# N-(3-Indolylacetyl)alanine

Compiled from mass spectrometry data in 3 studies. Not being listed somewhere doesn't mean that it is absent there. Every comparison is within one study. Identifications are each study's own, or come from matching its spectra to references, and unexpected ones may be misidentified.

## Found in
  fruit (Eriobotrya japonica) — 1 study
  urine (Mus musculus with Clostridium sporogenes) — 1 study
  leaf (Oryza sativa) — 1 study

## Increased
  urine of gnotobiotic mice; Clostridium sporogenes colonization vs germ-free, in MCAD+/+ mice: quantified only in WT colonized (n=11)
  urine of gnotobiotic mice; Clostridium sporogenes colonization vs germ-free, in MCAD-/- mice: quantified only in MCAD KO colonized (n=12)